## Plasmodium falciparum PF3D7_1337100, Cyclin-dependent kinase 2 homolog

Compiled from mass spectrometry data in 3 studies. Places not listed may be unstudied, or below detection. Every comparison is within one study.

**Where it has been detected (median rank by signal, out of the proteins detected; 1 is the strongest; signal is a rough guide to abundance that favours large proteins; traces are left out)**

* cultured cells  #2500 of 3800 (2 studies, 2300 to 2800)
* gametocytes  #2700 of 4300 (1 study)
* asexual blood stage (Plasmodium falciparum with Homo sapiens)  #3900 of 5900 (1 study)

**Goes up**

* GD1 knockout vs wild type, day 5 — Plasmodium falciparum gametocytes in cultured human red blood cells — 1.9x (n=5)